2-oxoisovalerate dehydrogenase subunit alpha (bkdA1), Burkholderia cenocepacia [B4EEE9]

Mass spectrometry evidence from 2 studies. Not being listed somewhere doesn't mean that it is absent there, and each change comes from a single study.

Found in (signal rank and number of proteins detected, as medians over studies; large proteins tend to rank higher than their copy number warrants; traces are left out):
- cultured cells | no. 370 of 2200 (2 studies, 150 to 590)

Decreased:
- pglL deletion vs wild type — Burkholderia cenocepacia K56-2 whole cells grown in LB — 1.6x (n=5)
- OGC deletion vs wild type — Burkholderia cenocepacia K56-2 whole cells grown in LB — 2x (n=5)
- pglL and OGC double deletion vs wild type — Burkholderia cenocepacia K56-2 whole cells grown in LB — 1.7x (n=5)